Os03g0429000 Cysteine proteinase inhibitor 8 in Oryza sativa

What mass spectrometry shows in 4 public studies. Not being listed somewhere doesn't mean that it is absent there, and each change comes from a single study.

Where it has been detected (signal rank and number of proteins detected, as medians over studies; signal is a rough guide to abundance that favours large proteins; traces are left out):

seed  #880 of 6000 (1 study)
shoot  #1800 of 4300 (1 study)
shoot (Oryza sativa with Rhizoctonia solani)  #1800 of 4300 (1 study)
leaf  #3500 of 7700 (2 studies, 3000 to 4000)
seedling  #2700 of 4200 (1 study)

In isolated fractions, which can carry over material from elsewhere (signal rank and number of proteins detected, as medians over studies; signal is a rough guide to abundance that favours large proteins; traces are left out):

shoot, extracellular vesicles (Oryza sativa with Rhizoctonia solani)  #580 of 3300 (1 study)
shoot, extracellular vesicles  #820 of 3900 (1 study)

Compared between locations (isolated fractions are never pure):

Oryza sativa | seed vs leaf | 8.1-fold higher (n=3)